# Diacetylchitobiose

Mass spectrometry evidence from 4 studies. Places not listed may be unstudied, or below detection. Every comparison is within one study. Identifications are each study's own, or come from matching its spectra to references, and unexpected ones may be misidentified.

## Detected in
- cecal contents (Mus musculus); 2 studies
- MDCK cells (Canis lupus familiaris); 1 study
- feces (Mus musculus); 1 study
- colon mucosa (Mus musculus); 1 study
- stomach contents (Mus musculus); 1 study
- proximal small intestine contents (Mus musculus); 1 study
- mid small intestine contents (Mus musculus); 1 study
- distal small intestine contents (Mus musculus); 1 study
- colon contents (Mus musculus); 1 study

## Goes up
- luminal contents of the cecum of C57BL/6 mice; amoxicillin vs vehicle: 3.6-fold (n=6)
- luminal contents of the distal small intestine of C57BL/6 mice; amoxicillin vs vehicle: 7.3-fold (n=6)
- luminal contents of the mid small intestine of C57BL/6 mice; amoxicillin vs vehicle: 6.4-fold (n=6)

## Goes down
- caecal contents of adult male colonized germ-free C57BL/6J mice; restraint stress (collected 45 min later) vs naive: 2.2-fold (n=7)